Naa15, N(alpha)-acetyltransferase 15, NatA auxiliary subunit, Rattus norvegicus [D3ZD89]

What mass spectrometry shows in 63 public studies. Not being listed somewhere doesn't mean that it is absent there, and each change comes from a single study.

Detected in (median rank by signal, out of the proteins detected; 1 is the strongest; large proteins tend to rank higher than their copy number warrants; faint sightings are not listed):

heart primordium — #310 of 7200 (1 study)
primitive heart tube — #350 of 7100 (1 study)
spermatocytes — #410 of 4300 (1 study)
oligodendrocyte precursor cells — #390 of 3400 (1 study)
spermatids — #490 of 4200 (1 study)
R28 cells — #550 of 4200 (1 study)
neurointermediate lobe of pituitary — #770 of 7400 (2 studies, 710 to 830)
INS-1 cells — #700 of 5000 (1 study)
INS-1E cells — #820 of 6300 (2 studies, 650 to 980)
nucleus accumbens — #860 of 5900 (2 studies, 710 to 1000)
astrocytes — #800 of 3700 (1 study)
NR8383 cells — #1000 of 6000 (1 study)
medial prefrontal cortex — #900 of 4500 (1 study)
Sertoli cells — #950 of 4400 (1 study)
cardiomyocyte-neuron co-culture — #730 of 2500 (1 study)
spinal cord — #1300 of 6700 (2 studies, 680 to 1900)
cardiomyocytes — #1000 of 4000 (3 studies, 340 to 1600)
RCS cells — #920 of 3400 (1 study)
cultured neuronal cells — #1300 of 6300 (1 study)
cortical neurons — #1100 of 4700 (1 study)
PC12 cells — #1000 of 3700 (2 studies, 780 to 1300)
cardiac fibroblasts — #980 of 2800 (1 study)
right atrium — #1400 of 5700 (1 study)
right ventricle — #1400 of 5300 (1 study)
left atrium — #1400 of 5600 (1 study)
frontal cortex — #1500 of 5800 (2 studies, 620 to 2300)
left ventricle — #1400 of 5400 (1 study)
prostate — #1300 of 3900 (1 study)
heart left ventricle — #1200 of 3300 (4 studies, 640 to 1900)
testis — #1400 of 4400 (2 studies, 1300 to 1600)
thymus — #1400 of 3800 (1 study)
kidney — #2000 of 7300 (3 studies)
heart — #1700 of 5500 (4 studies, 440 to 2200)
skeletal muscle — #1400 of 3400 (1 study)
hippocampus — #1800 of 4600 (8 studies, middle half 1100 to 2700)
lung — #2400 of 7600 (2 studies, 2300 to 2400)
cerebellar white matter — #1900 of 4900 (1 study)
bone marrow mesenchymal stromal cells — #2400 of 7300 (1 study)
primary hepatocytes — #1300 of 2200 (1 study)
medial amygdala — #1900 of 4500 (1 study)
cerebellum molecular layer — #2100 of 5100 (1 study)
ovary — #1400 of 2400 (1 study)
trigeminal ganglion — #2100 of 4800 (1 study)
glomerulus — #2500 of 6200 (1 study)
kidney tubules — #2500 of 5900 (1 study)
liver — #2100 of 3700 (7 studies, 330 to 2200)
neocortex — #2000 of 3300 (1 study)

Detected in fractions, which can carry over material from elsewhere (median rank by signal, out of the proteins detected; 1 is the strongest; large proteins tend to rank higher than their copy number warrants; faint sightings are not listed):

INS-1E cells, cytoplasm — #470 of 6800 (1 study)
L6 myoblasts, membranes — #750 of 6200 (1 study)
frontal cortex, synaptosomes — #1100 of 6700 (1 study)
INS-1E cells, membranes — #2400 of 9300 (1 study)

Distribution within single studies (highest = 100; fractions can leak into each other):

testis 100, skeletal muscle 78, kidney 57, lung 40
fractions of INS-1E cells: cytoplasm 100, whole 30, membranes 9, nucleus 3

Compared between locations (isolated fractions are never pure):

femoral bone tissue of rats | defect callus with scaffold vs contralateral bone, diabetic rats, 21 days | 1.7× lower (n=4)
Rattus norvegicus INS-1E cells | cytoplasm vs total lysate | 2.3× higher (n=3)
Rattus norvegicus INS-1E cells | membrane fraction vs total lysate | 4.1× lower (n=3)
Rattus norvegicus INS-1E cells | nucleus vs total lysate | 9.3× lower (n=3)
Rattus norvegicus | testis vs kidney | 1.8× higher (n=4)
Rattus norvegicus | testis vs liver | 2.3× higher (n=3)